Title: PE 36:4

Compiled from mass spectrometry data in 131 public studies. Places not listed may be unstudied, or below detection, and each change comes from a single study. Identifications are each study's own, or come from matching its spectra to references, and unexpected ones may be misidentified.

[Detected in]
- blood plasma (Homo sapiens) — 19 studies
- liver (Mus musculus) — 14 studies
- blood plasma (Mus musculus) — 7 studies
- blood serum (Homo sapiens) — 6 studies
- blood plasma (Rattus norvegicus) — 5 studies
- cerebral cortex (Mus musculus) — 4 studies
- blood serum (Mus musculus) — 4 studies
- head (Drosophila melanogaster) — 3 studies
- cecal contents (Mus musculus) — 3 studies
- retina (Mus musculus) — 3 studies
- sciatic nerve (Mus musculus) — 3 studies
- Huh-7 Lok cells (Homo sapiens) — 2 studies
- liver (Homo sapiens) — 2 studies
- iPSC-derived microglia (Homo sapiens) — 2 studies
- feces (Mus musculus) — 2 studies
- kidney (Mus musculus) — 2 studies
- skeletal muscle (Mus musculus) — 2 studies
- basal ganglia (Mus musculus) — 2 studies
- cerebellum (Mus musculus) — 2 studies
- hippocampus (Mus musculus) — 2 studies
- hypothalamus (Mus musculus) — 2 studies
- medulla (Mus musculus) — 2 studies
- midbrain (Mus musculus) — 2 studies
- olfactory bulb (Mus musculus) — 2 studies
- pons (Mus musculus) — 2 studies
- thalamus (Mus musculus) — 2 studies
- lung (Mus musculus) — 2 studies
- brain (Mus musculus) — 2 studies
- colon (Rattus norvegicus) — 2 studies
- cultured cells (Trypanosoma brucei brucei) — 2 studies
- eggs (Aedes albopictus) — 1 study
- bulb (Allium sativum) — 1 study
- shoot (Arabidopsis thaliana) — 1 study
- leaf (Arabidopsis thaliana) — 1 study
- root (Arabidopsis thaliana) — 1 study
- uterine flush (Bos taurus) — 1 study
- duodenum (Canis lupus familiaris) — 1 study
- blood plasma (Canis lupus familiaris) — 1 study
- cultured cells (Cryptococcus neoformans) — 1 study
- fruit (Fragaria x ananassa) — 1 study
- whole body (Haemonchus contortus) — 1 study
- MDA-MB-468 cells (Homo sapiens) — 1 study
- SKOV3IP1 cells (Homo sapiens) — 1 study
- urine (Homo sapiens) — 1 study
- kidney (Homo sapiens) — 1 study
- Huh7 cells (Homo sapiens) — 1 study
- subcutaneous adipose tissue (Homo sapiens) — 1 study
- GSC 8-11 cells (Homo sapiens) — 1 study
- pancreatic cyst fluid (Homo sapiens) — 1 study
- skeletal muscle (Homo sapiens) — 1 study
- muscle (Homo sapiens) — 1 study
- K562 cells (Homo sapiens) — 1 study
- BT-549 cells (Homo sapiens) — 1 study
- CD4+ T cells (Homo sapiens) — 1 study
- cerebrospinal fluid (Homo sapiens) — 1 study
- prostate (Homo sapiens) — 1 study
- 22Rv1 cells (Homo sapiens) — 1 study
- BE(1)N cells (Homo sapiens) — 1 study
- BE(2) cells (Homo sapiens) — 1 study
- CHLA-122 cells (Homo sapiens) — 1 study
- CHLA-136 cells (Homo sapiens) — 1 study
- CHLA-15 cells (Homo sapiens) — 1 study
- CHLA-20 cells (Homo sapiens) — 1 study
- COG-N-144 cells (Homo sapiens) — 1 study
- COG-N-145 cells (Homo sapiens) — 1 study
- hepatocytes (Homo sapiens) — 1 study
- HCT116 cells (Homo sapiens) — 1 study
- umbilical cord blood plasma (Homo sapiens) — 1 study
- cord blood plasma (Homo sapiens) — 1 study
- feces (Homo sapiens) — 1 study
- brain organoids (Homo sapiens) — 1 study
- HEK293T cells (Homo sapiens) — 1 study
- thyroid (Homo sapiens) — 1 study
- hippocampus (Homo sapiens) — 1 study
- frontal cortex (Homo sapiens) — 1 study
- HEK293 cells (Homo sapiens) — 1 study
- microglia (Homo sapiens) — 1 study
- A549 cells (Homo sapiens) — 1 study
- leaf (Lactuca sativa) — 1 study
- fruit (Malus domestica) — 1 study
- juvenile whole animal (Metacarcinus magister) — 1 study
- whole animal (Metacarcinus magister) — 1 study
- C2C12 cells (Mus musculus) — 1 study
- adrenal gland (Mus musculus) — 1 study
- testis (Mus musculus) — 1 study
- white adipose tissue (Mus musculus) — 1 study
- embryonic fibroblasts (Mus musculus) — 1 study
- embryonic stem cells (Mus musculus) — 1 study
- induced pluripotent stem cells (Mus musculus) — 1 study
- proximal small intestine (Mus musculus) — 1 study
- distal small intestine (Mus musculus) — 1 study
- peritoneal macrophages (Mus musculus) — 1 study
- bone marrow-derived macrophages (Mus musculus) — 1 study
- gastric antrum (Mus musculus) — 1 study
- gastric corpus (Mus musculus) — 1 study
- dorsal root ganglion (Mus musculus) — 1 study
- macrophages (Mus musculus) — 1 study
- epididymal adipose tissue (Mus musculus) — 1 study
- RAW264.7 cells (Mus musculus) — 1 study
- entorhinal cortex (Mus musculus) — 1 study
- primary visual cortex (Mus musculus) — 1 study
- cortical neurons (Mus musculus) — 1 study
- lung airways (Mus musculus) — 1 study
- activated B cells (Mus musculus) — 1 study
- CH12 cells (Mus musculus) — 1 study
- blood serum (Mus musculus with Toxoplasma gondii) — 1 study
- heart (Mus musculus) — 1 study
- lung (Mus musculus with Mycobacterium tuberculosis) — 1 study
- spinal cord (Mus musculus) — 1 study
- mPDAC1 cells (Mus musculus) — 1 study
- pancreatic cancer cells (Mus musculus) — 1 study
- embryonic cerebral cortex (Mus musculus) — 1 study
- CD4+ T cells (Mus musculus) — 1 study
- portal vein plasma (Mus musculus) — 1 study
- microglia (Mus musculus) — 1 study
- cortex (Mus musculus) — 1 study
- leaf (Ocimum basilicum) — 1 study
- supraspinatus muscle (Rattus norvegicus) — 1 study
- distal colon (Rattus norvegicus) — 1 study
- intestinal neoplasm (Rattus norvegicus) — 1 study
- hippocampus (Rattus norvegicus) — 1 study
- cortex (Rattus norvegicus) — 1 study
- hypothalamus (Rattus norvegicus) — 1 study
- gastrocnemius muscle (Rattus norvegicus) — 1 study
- skeletal muscle (vastus lateralis) (Rattus norvegicus) — 1 study
- heart (Rattus norvegicus) — 1 study
- kidney (Rattus norvegicus) — 1 study
- adrenal gland (Rattus norvegicus) — 1 study
- spleen (Rattus norvegicus) — 1 study
- ovary (Rattus norvegicus) — 1 study
- lung (Rattus norvegicus) — 1 study
- small intestine (Rattus norvegicus) — 1 study
- liver (Rattus norvegicus) — 1 study
- brown adipose tissue (Rattus norvegicus) — 1 study
- white adipose tissue (Rattus norvegicus) — 1 study
- vena cava (Rattus norvegicus) — 1 study
- fruit (Solanum lycopersicum) — 1 study

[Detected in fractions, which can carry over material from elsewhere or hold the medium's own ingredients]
- corpus luteum, lipid droplets (Bos taurus) — 1 study
- blood plasma, HDL (Homo sapiens) — 1 study
- frontal cortex, extracellular vesicles (Homo sapiens) — 1 study
- gastric corpus, isolated glands (Mus musculus) — 1 study
- RAW264.7 cells, dense microsomes (Mus musculus) — 1 study
- RAW264.7 cells, mitochondria (Mus musculus) — 1 study
- RAW264.7 cells, nucleus (Mus musculus) — 1 study
- RAW264.7 cells, plasma membrane (Mus musculus) — 1 study
- skeletal muscle, mitochondria (Mus musculus) — 1 study

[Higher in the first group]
- blood plasma of mice; db/db diabetic vs db/m control: 2.3× (n=5)
- maternal blood plasma from pregnant women; delivery vs first trimester: 1.8× (n=56)
- serum of adult mice; TgLC vs TgL mice after tamoxifen, both fasted: 2.2× (n=4)
- serum of Plp1-iCKO-Myrf mice; Sob-AM2 chow vs control chow in Cre-positive mice, 18 weeks after tamoxifen: 1.7× (n=8)
- human BT-549 breast cancer cells; eleostearic acid (25 µM, 8 h) vs vehicle, both with non-targeting siRNA: 2.5× (n=3)
- human BT-549 breast cancer cells; eleostearic acid (25 µM, 8 h) vs vehicle, both with ACSL1 siRNA: 2.7× (n=3)
- esophageal biopsy tissue from patients; esophageal adenocarcinoma vs healthy normal esophagus: 3.1× (n=10)
- liver of adult mice; intermittent fasting vs ad libitum feeding, in Tbx3 knockout mice: 1.6× (n=3)
- FACS-sorted microglia from brains of mice; APP knock-in vs no APP knock-in, wild-type Gpr34, 16 months old: 1.8× (n=6)
- KrasG12D; Trp53-null mouse pancreatic ductal adenocarcinoma cells (mPDAC1) cultured in RPMI-1640; lipid-depleted vs lipid-replete serum, in RPMI: 3× (n=3)
- KrasG12D; Trp53-null mouse pancreatic ductal adenocarcinoma cells (mPDAC1) cultured in TIFM; lipid-depleted vs lipid-replete serum, in TIFM: 2.9× (n=3)
- sciatic nerve of male C57BL/6 mice; high-fat diet vs control diet, at 24 weeks: 1.6× (n=9)

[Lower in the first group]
- blood plasma from adult patients undergoing surgery; cirrhosis vs normal liver histology: 1.5× (n=20)
- cecal contents of 129S6/SvEvTac mice; vancomycin vs placebo, both on high-fat diet: quantified only in 129T HFD placebo (n=4)
- cecal contents of C57BL/6J mice; vancomycin vs placebo, both on high-fat diet: 2.1× (n=4)
- cecal contents of male 129S1 mice fed a high-fat diet vs cecal contents of male C57BL/6J mice fed a high-fat diet; 129S1 vs C57BL/6J: 1.7× (n=6)
- left ventricle heart tissue of mice; infarct region 3 days after ischemia/reperfusion vs sham control: 3× (n=6)
- left ventricle heart tissue of mice; infarct region 7 days after ischemia/reperfusion vs sham control: 2× (n=6)
- left ventricle heart tissue of mice; border region 3 days after ischemia/reperfusion vs sham control: 2.4× (n=6)
- human MDA-MB-468 breast cancer cells; 370 µM homocysteine for 24 h vs 100 µM methionine at 0 h: 1.7× (n=4)
- femoral muscle of male C57BL/6J mice; aged (112 weeks) vs young (8 weeks): 1.9× (n=5)
- testis of 8-10 week old male C57BL/6J mice; Fads2 knockout vs wild type: 2.5× (n=3)
- white adipose tissue of 8-10 week old male C57BL/6J mice; Fads2 knockout vs wild type: 3.4× (n=3)

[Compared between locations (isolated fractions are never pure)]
- Homo sapiens; cord blood vs first trimester maternal plasma: 1.6× lower (n=44)